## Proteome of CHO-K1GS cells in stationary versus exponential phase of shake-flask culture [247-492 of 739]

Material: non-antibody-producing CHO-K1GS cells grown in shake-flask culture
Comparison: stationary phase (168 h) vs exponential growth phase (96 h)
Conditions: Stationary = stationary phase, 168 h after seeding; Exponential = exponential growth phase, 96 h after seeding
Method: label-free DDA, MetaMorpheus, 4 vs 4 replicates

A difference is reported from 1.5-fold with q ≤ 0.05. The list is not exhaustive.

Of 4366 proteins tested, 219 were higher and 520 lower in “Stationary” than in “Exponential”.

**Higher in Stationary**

| gene | protein name | factor | same direction in |
| --- | --- | --- | --- |
| I79_010306 | Translocation protein SEC62 | 1.7x | 4/4 |
| I79_018799 | Zinc transporter 1 | 1.7x | 4/4 |
| Chmp1a | Charged multivesicular body protein 1a | 1.7x | 4/4 |
| I79_000929 | ADP-ribosylation factor-binding protein GGA3 | 1.7x | 4/4 |
| Lrrc57 | Leucine rich repeat containing 57 | 1.7x | 4/4 |
| I79_014328 | galactokinase | 1.7x | 4/4 |
| I79_006423 | Pre-rRNA-processing protein TSR2 homolog | 1.7x | 4/4 |
| I79_001791 | Protein transport protein Sec61 subunit alpha isoform 2 | 1.7x | 4/4 |
| I79_009156 | Receptor expression-enhancing protein | 1.6x | 4/4 |
| I79_018324 | Inositol-1-monophosphatase | 1.6x | 4/4 |
| I79_017017 | Epoxide hydrolase 1 | 1.6x | 4/4 |
| Retreg3 | Protein FAM134C | 1.6x | 4/4 |
| I79_018828 | ATP synthase subunit g, mitochondrial | 1.6x | 4/4 |
| I79_021035 | Rab GDP dissociation inhibitor | 1.6x | 4/4 |
| I79_009086 | Ubiquitin-conjugating enzyme E2 variant 1 | 1.6x | 4/4 |
| Pudp | Haloacid dehalogenase-like hydrolase domain-containing protein 1A | 1.6x | 4/4 |
| Glmp | Glycosylated lysosomal membrane protein | 1.6x | 4/4 |
| Them6 | Protein THEM6 | 1.6x | 4/4 |
| I79_017662 | Phosphoserine phosphatase | 1.6x | 4/4 |
| I79_025417 | Transcription termination factor 1 | 1.6x | 4/4 |
| I79_001723 | Dehydrogenase/reductase SDR family member 7B | 1.6x | 4/4 |
| H671_1g2647 | 6-phosphogluconolactonase | 1.6x | 4/4 |
| I79_018868 | Peroxisomal membrane protein PEX14 | 1.6x | 4/4 |
| I79_014912 | 2-(3-amino-3-carboxypropyl)histidine synthase subunit 1 | 1.6x | 4/4 |
| I79_001404 | Myeloid leukemia factor 2 | 1.6x | 4/4 |
| Carhsp1 | Calcium-regulated heat-stable protein 1 | 1.6x | 4/4 |
| I79_013722 | Sarcoplasmic/endoplasmic reticulum calcium ATPase 3 | 1.6x | 4/4 |
| I79_017842 | Myeloid-associated differentiation marker | 1.6x | 4/4 |
| Comt | Catechol O-methyltransferase | 1.6x | 4/4 |
| I79_021907 | Transcription factor MafF | 1.6x | 4/4 |
| Hddc3 | Guanosine-3',5'-bis(diphosphate) 3'-pyrophosphohydrolase MESH1 | 1.6x | 4/4 |
| Slc38a7 | Sodium-coupled neutral amino acid transporter 7 | 1.6x | 4/4 |
| I79_010105 | Golgin subfamily A member 7 | 1.6x | 4/4 |
| Tmem256 | Transmembrane protein 256 | 1.6x | 4/4 |
| Slc9a9 | Sodium/hydrogen exchanger | 1.6x | 4/4 |
| Wipi2 | WD repeat domain phosphoinositide-interacting protein 2 | 1.6x | 4/4 |
| I79_006764 | Acidic leucine-rich nuclear phosphoprotein 32 family member | 1.6x | 3/3 |
| Bcap31 | B-cell receptor-associated protein | 1.6x | 4/4 |
| Nceh1 | Neutral cholesterol ester hydrolase 1 | 1.6x | 4/4 |
| I79_002799 | Mitochondrial 2-oxoglutarate/malate carrier protein | 1.6x | 4/4 |
| I79_011715 | V-type proton ATPase subunit a | 1.6x | 4/4 |
| Sord | Sorbitol dehydrogenase | 1.6x | 4/4 |
| S100a6 | Protein S100 | 1.6x | 4/4 |
| I79_023269 | Isoamyl acetate-hydrolyzing esterase 1 homolog | 1.6x | 4/4 |
| Tom1 | Target of Myb protein 1 | 1.6x | 4/4 |
| Esd | S-formylglutathione hydrolase | 1.6x | 4/4 |
| I79_025070 | S-(hydroxymethyl)glutathione dehydrogenase | 1.6x | 4/4 |
| Arhgdia | Rho GDP-dissociation inhibitor 1 | 1.6x | 4/4 |
| Cpne3 | Copine-3 | 1.6x | 4/4 |
| I79_016955 | Retinitis pigmentosa 9 protein-like | 1.6x | 4/4 |
| LOC100765163 | D-dopachrome decarboxylase | 1.6x | 4/4 |
| Echdc1 | Ethylmalonyl-CoA decarboxylase | 1.6x | 4/4 |
| I79_022164 | Guided entry of tail-anchored proteins factor 1 | 1.6x | 4/4 |
| Yipf6 | Protein YIPF | 1.6x | 4/4 |
| I79_025915 | Protein FAM49B | 1.6x | 4/4 |
| DPAGT1 | UDP-N-acetylglucosamine--dolichyl-phosphate N-acetylglucosaminephosphotransferase | 1.6x | 4/4 |
| I79_011073 | Lysosome-associated membrane glycoprotein 1 | 1.6x | 4/4 |
| I79_022645 | Programmed cell death protein 6 | 1.6x | 4/4 |
| LOC100752211 | NADH-cytochrome b5 reductase | 1.6x | 4/4 |
| Ilvbl | 2-hydroxyacyl-CoA lyase 2 | 1.6x | 4/4 |
| I79_010528 | Activated RNA polymerase II transcriptional coactivator p15 | 1.6x | 4/4 |
| CHO-CR | Carbonyl reductase (NADPH) | 1.6x | 4/4 |
| Cndp2 | Cytosolic non-specific dipeptidase | 1.6x | 4/4 |
| I79_016680 | Peptide deformylase | 1.6x | 4/4 |
| Park7 | protein deglycase | 1.6x | 4/4 |
| I79_017327 | Phosphatidylinositol-4,5-bisphosphate 4-phosphatase | 1.6x | 4/4 |
| I79_020432 | Hexosyltransferase | 1.6x | 4/4 |
| Anxa5 | Annexin | 1.6x | 4/4 |
| I79_005216 | 3-oxoacyl-[acyl-carrier-protein] synthase, mitochondrial | 1.5x | 4/4 |
| Atp2b4 | Calcium-transporting ATPase | 1.5x | 4/4 |
| I79_001039 | Sigma intracellular receptor 2 | 1.5x | 4/4 |
| I79_008783 | Uncharacterized protein C1orf109-like | 1.5x | 4/4 |
| Akr1b1 | Aldo-keto reductase family 1 member B1 | 1.5x | 4/4 |
| I79_019261 | ADP-ribosylation factor-like protein 1 | 1.5x | 4/4 |
| Qdpr | Dihydropteridine reductase | 1.5x | 4/4 |
| Faah | fatty acid amide hydrolase | 1.5x | 4/4 |
| Brat1 | BRCA1 associated ATM activator 1 | 1.5x | 2/2 |
| MTAP | S-methyl-5'-thioadenosine phosphorylase | 1.5x | 4/4 |
| Mpi | Mannose-6-phosphate isomerase | 1.5x | 4/4 |
| Srsf1 | Serine/arginine-rich splicing factor 1 | 1.5x | 4/4 |
| Mdh1 | Malate dehydrogenase | 1.5x | 4/4 |
| Pnpla8 | Calcium-independent phospholipase A2-gamma | 1.5x | 3/3 |
| Slc41a3 | Solute carrier family 41 member | 1.5x | 4/4 |
| I79_005223 | CDGSH iron-sulfur domain-containing protein 2 | 1.5x | 4/4 |
| I79_023340 | 4F2 cell-surface antigen heavy chain | 1.5x | 4/4 |
| Atic | Bifunctional purine biosynthesis protein ATIC | 1.5x | 4/4 |
| I79_023761 | Nucleosome assembly protein 1-like 4 | 1.5x | 4/4 |
| Gdi2 | Rab GDP dissociation inhibitor | 1.5x | 4/4 |
| Pebp1 | Phosphatidylethanolamine-binding protein 1 | 1.5x | 4/4 |
| H671_2g6290 | Aflatoxin B1 aldehyde reductase member 2 | 1.5x | 4/4 |
| I79_024414 | Lipid scramblase CLPTM1L | 1.5x | 4/4 |
| I79_001141 | Choline transporter-like protein | 1.5x | 4/4 |
| Gpat3 | Glycerol-3-phosphate acyltransferase 3 | 1.5x | 4/4 |
| DHFR | Dihydrofolate reductase | 1.5x | 4/4 |
| I79_025179 | Diphthine synthase | 1.5x | 4/4 |
| Gcc2 | GRIP and coiled-coil domain containing 2 | 1.5x | 4/4 |
| I79_015367 | Cytochrome c1, heme protein, mitochondrial | 1.5x | 4/4 |
| Tigar | Fructose-2,6-bisphosphatase TIGAR | 1.5x | 4/4 |
| Itpa | Inosine triphosphate pyrophosphatase | 1.5x | 4/4 |
| I79_012143 | Stomatin-like protein 2 | 1.5x | 4/4 |
| I79_012407 | Ras-related protein Rab-4B | 1.5x | 4/4 |
| I79_016388 | NADH dehydrogenase [ubiquinone] 1 beta subcomplex subunit 8, mitochondrial | 1.5x | 4/4 |
| I79_018157 | Glutathione S-transferase | 1.5x | 4/4 |
| Sfxn3 | Sidoreflexin | 1.5x | 4/4 |
| I79_006939 | Anoctamin | 1.5x | 4/4 |
| I79_004775 | Synaptogyrin-2 | 1.5x | 4/4 |
| I79_024458 | Pyridoxal kinase | 1.5x | 4/4 |
| I79_017016 | Epoxide hydrolase 1 | 1.5x | 4/4 |
| Phpt1 | 14 kDa phosphohistidine phosphatase | 1.5x | 4/4 |
| I79_022355 | Carbonyl reductase | 1.5x | 4/4 |
| PIGU | GPI-anchor transamidase component PIGU | 1.5x | 4/4 |
| I79_022353 | Carbonyl reductase (NADPH) | 1.5x | 4/4 |
| Fahd1 | Acylpyruvase FAHD1, mitochondrial | 1.5x | 4/4 |
| I79_011747 | Synaptic vesicle membrane protein VAT-1-like | 1.5x | 4/4 |
| Rab18 | Ras-related protein Rab-18 | 1.5x | 4/4 |
| I79_012486 | Phosphoglycerate kinase | 1.5x | 4/4 |
| Dhodh | Dihydroorotate dehydrogenase (quinone), mitochondrial | 1.5x | 4/4 |
| I79_016400 | Inhibitor of nuclear factor kappa-B kinase subunit alpha | 1.5x | 4/4 |
| I79_001944 | Transmembrane protein 168 | 1.5x | 4/4 |
| I79_012127 | Histidine triad nucleotide-binding protein 2 | 1.5x | 4/4 |

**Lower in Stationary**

| gene name | protein | factor | same direction in |
| --- | --- | --- | --- |
| I79_018332 | General transcription factor 3C polypeptide 1 | 2.5x | 4/4 |
| I79_002982 | Kinesin-like protein | 2.5x | 4/4 |
| Tpx2 | TPX2 microtubule nucleation factor | 2.5x | 4/4 |
| I79_005459 | SPARC | 2.5x | 4/4 |
| I79_005296 | Glypican-1 | 2.4x | 4/4 |
| Spc25 | Kinetochore protein SPC25 | 2.4x | 4/4 |
| I79_001115 | Amyloid-like protein 2 | 2.4x | 4/4 |
| Itgb1 | Integrin beta | 2.4x | 4/4 |
| Ppil2 | RING-type E3 ubiquitin transferase | 2.4x | 2/2 |
| Aga | Aspartylglucosaminidase | 2.4x | 4/4 |
| Prmt1 | type I protein arginine methyltransferase | 2.4x | 4/4 |
| I79_017700 | Transcription intermediary factor 1-beta | 2.4x | 4/4 |
| I79_023393 | Semaphorin-4B | 2.4x | 3/3 |
| I79_009088 | Transmembrane protein 189 | 2.3x | 2/2 |
| Rnf20 | E3 ubiquitin protein ligase | 2.3x | 4/4 |
| Paip1 | Polyadenylate-binding protein-interacting protein 1 | 2.3x | 4/4 |
| H671_4g11597 | Cyclin-dependent kinase 2-associated protein 1 | 2.3x | 3/3 |
| Gba | Glucosylceramidase | 2.3x | 4/4 |
| I79_007146 | ER degradation-enhancing alpha-mannosidase-like 3 | 2.3x | 4/4 |
| I79_000646 | Leishmanolysin-like peptidase | 2.3x | 3/3 |
| Psrc1 | Proline and serine rich coiled-coil 1 | 2.3x | 2/2 |
| I79_006093 | Protein LTV1 homolog | 2.3x | 4/4 |
| I79_015757 | Chromatin assembly factor 1 subunit B | 2.3x | 4/4 |
| I79_019705 | Anaphase-promoting complex subunit 4 | 2.3x | 2/2 |
| I79_017505 | Laminin subunit beta-1 | 2.3x | 4/4 |
| Chaf1a | Chromatin assembly factor 1 subunit A | 2.3x | 4/4 |
| I79_019623 | GTP-binding protein era-like | 2.2x | 4/4 |
| Naa40 | N-alpha-acetyltransferase 40 | 2.2x | 4/4 |
| Gtf3c3 | General transcription factor 3C polypeptide 3 | 2.2x | 4/4 |
| I79_000706 | CDKN2A-interacting protein | 2.2x | 2/2 |
| Topbp1 | DNA topoisomerase 2-binding protein 1 isoform X2 | 2.2x | 2/2 |
| I79_004974 | Retrovirus-related Gag polyprotein | 2.2x | 4/4 |
| I79_012584 | Neurogenic locus notch-like protein 2 | 2.2x | 3/3 |
| Thbs3 | Thrombospondin-3 | 2.2x | 2/2 |
| Cant1 | Calcium activated nucleotidase 1 | 2.2x | 4/4 |
| Ccnt1 | Cyclin-T1 | 2.2x | 4/4 |
| ctsz | cathepsin X | 2.2x | 4/4 |
| I79_004160 | Pumilio homolog 1 | 2.2x | 4/4 |
| I79_011096 | Transforming acidic coiled-coil-containing protein 3 | 2.1x | 4/4 |
| I79_017181 | Zinc finger protein 639 | 2.1x | 4/4 |
| I79_013510 | Cyclin-dependent kinase 2 | 2.1x | 4/4 |
| Rnf214 | RING finger protein 214 | 2.1x | 3/3 |
| I79_014649 | Glutaredoxin-2, mitochondrial | 2.1x | 2/2 |
| Nosip | Nitric oxide synthase-interacting protein | 2.1x | 4/4 |
| Cdk1 | Cell division control protein 2-like | 2.1x | 4/4 |
| I79_011130 | Peptidyl-prolyl cis-trans isomerase | 2.1x | 4/4 |
| I79_021710 | Serpin H1 | 2.1x | 4/4 |
| I79_022539 | CWF19-like protein 2 | 2.1x | 4/4 |
| I79_014320 | Condensin-2 complex subunit G2 | 2.1x | 2/2 |
| I79_003752 | Protein GOLM2 | 2.1x | 3/3 |
| I79_005529 | Band 4.1-like protein 5 | 2.1x | 4/4 |
| Mydgf | Myeloid derived growth factor | 2.1x | 4/4 |
| LOC100768693 | Cathepsin L1 | 2.1x | 4/4 |
| I79_015301 | Nidogen-1 | 2.1x | 4/4 |
| Tmem129 | E3 ubiquitin-protein ligase TM129 isoform X1 | 2.1x | 4/4 |
| Fam3c | Protein FAM3C | 2x | 4/4 |
| Txlna | Alpha-taxilin | 2x | 4/4 |
| I79_010511 | Lysine-specific histone demethylase | 2x | 4/4 |
| I79_006356 | DNA ligase 1 | 2x | 4/4 |
| H671_5g15090 | E3 ubiquitin-protein ligase | 2x | 2/2 |
| I79_007372 | peptidylprolyl isomerase | 2x | 4/4 |
| Tmem223 | Transmembrane protein | 2x | 4/4 |
| Fut11 | Alpha-(1,3)-fucosyltransferase | 2x | 4/4 |
| I79_025481 | Tight junction protein ZO-2 | 2x | 4/4 |
| Clu | Clusterin | 2x | 4/4 |
| I79_019624 | GTP-binding protein era-like | 2x | 4/4 |
| Sra1 | Steroid receptor RNA activator 1 | 2x | 3/3 |
| Ppp4c | Serine/threonine-protein phosphatase | 2x | 4/4 |
| I79_013358 | Carboxypeptidase D | 2x | 4/4 |
| I79_014918 | C-terminal-binding protein 2 | 2x | 4/4 |
| I79_007678 | NEDD8 ultimate buster 1 | 2x | 2/2 |
| I79_014760 | ATP-dependent Clp protease ATP-binding subunit clpX-like, mitochondrial | 2x | 4/4 |
| I79_001034 | Vitronectin | 2x | 4/4 |
| Ddb1 | DNA damage-binding protein 1 | 2x | 4/4 |
| I79_005452 | Ganglioside GM2 activator | 2x | 4/4 |
| I79_010080 | Cytoskeleton-associated protein 2 | 2x | 4/4 |
| I79_004652 | Sulfatase-modifying factor 1 | 2x | 4/4 |
| Timmdc1 | Complex I assembly factor TIMMDC1, mitochondrial | 2x | 4/4 |
| I79_022666 | Antigen KI-67 | 2x | 4/4 |
| Gaa | Lysosomal alpha-glucosidase | 2x | 4/4 |
| I79_018372 | Kinesin-like protein | 2x | 4/4 |
| I79_012884 | ELMO domain-containing protein 3 | 2x | 4/4 |
| Cdk5rap1 | CDK5 regulatory subunit-associated protein 1 | 2x | 4/4 |
| Npc2 | NPC intracellular cholesterol transporter 2 | 1.9x | 4/4 |
| I79_002444 | Forkhead box protein K2 | 1.9x | 3/3 |
| I79_015434 | Protein SOLO | 1.9x | 4/4 |
| Gtpbp10 | GTP-binding protein 10 | 1.9x | 4/4 |
| I79_007217 | TBC1 domain family member 5 | 1.9x | 2/2 |
| I79_010492 | Ubiquitin carboxyl-terminal hydrolase 48 | 1.9x | 4/4 |
| Gja1 | Gap junction protein | 1.9x | 4/4 |
| I79_021848 | Telomere-associated protein RIF1 | 1.9x | 4/4 |
| Asah1 | Acid ceramidase | 1.9x | 4/4 |
| I79_026076 | ATP-dependent RNA helicase DHX8 | 1.9x | 4/4 |
| Cdca8 | Borealin | 1.9x | 4/4 |
| I79_002033 | Alpha-2-macroglobulin receptor-associated protein | 1.9x | 4/4 |
| I79_018445 | F-box-like/WD repeat-containing protein TBL1XR1 | 1.9x | 2/2 |
| I79_013956 | Host cell factor | 1.9x | 4/4 |
| LOC100761465 | Cytochrome c oxidase assembly factor 3 | 1.9x | 4/4 |
| I79_009243 | Methyl-CpG-binding domain protein 3 | 1.9x | 4/4 |
| Cdk7 | Cyclin-dependent kinase 7 | 1.9x | 4/4 |
| Ddr2 | receptor protein-tyrosine kinase | 1.9x | 4/4 |
| I79_008314 | SWI/SNF-related matrix-associated actin-dependent regulator of chromatin subfamily D member 2 | 1.9x | 4/4 |
| I79_003329 | Cell division cycle protein 16-like | 1.9x | 4/4 |
| Fkbp2 | peptidylprolyl isomerase | 1.9x | 4/4 |
| I79_017410 | Prosaposin | 1.9x | 4/4 |
| I79_004174 | YTH domain-containing family protein | 1.8x | 4/4 |
| I79_010219 | Histone deacetylase | 1.8x | 4/4 |
| I79_021884 | Beta-glucuronidase | 1.8x | 4/4 |
| I79_017689 | DnaJ-like subfamily C member 9 | 1.8x | 4/4 |
| I79_007544 | Histone-lysine N-methyltransferase SETD7 | 1.8x | 2/2 |
| Gtf2h1 | General transcription factor IIH subunit 1 | 1.8x | 4/4 |
| Nsun4 | 5-methylcytosine rRNA methyltransferase NSUN4 | 1.8x | 4/4 |
| POFUT1 | GDP-fucose protein O-fucosyltransferase 1 | 1.8x | 4/4 |
| I79_005005 | Proliferating cell nuclear antigen | 1.8x | 4/4 |
| I79_010179 | Zinc finger CCCH domain-containing protein 15 | 1.8x | 4/4 |
| I79_013957 | Host cell factor | 1.8x | 4/4 |
| I79_020345 | B-cell CLL/lymphoma 7 protein family member C | 1.8x | 4/4 |
| Rhbdf1 | Inactive rhomboid protein | 1.8x | 4/4 |
| Cdc26 | Anaphase-promoting complex subunit CDC26 | 1.8x | 4/4 |

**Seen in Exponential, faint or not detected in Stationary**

| gene | description | replicates detected |
| --- | --- | --- |
| I79_013171 | H-2 class I histocompatibility antigen, D-37 alpha chain | 4/4 |
| I79_011166 | Coiled-coil domain-containing protein 167 | 4/4 |
| C1qtnf5 | C1q and TNF related 5 | 4/4 |
| LOC100759549 | Coiled-coil-helix-coiled-coil-helix domain-containing protein 8 | 4/4 |
| I79_015569 | Nuclear receptor corepressor 2 | 4/4 |
| I79_009247 | Transcription factor E2-alpha | 4/4 |
| C6H19orf48 | Chromosome 6 C19orf48 homolog | 4/4 |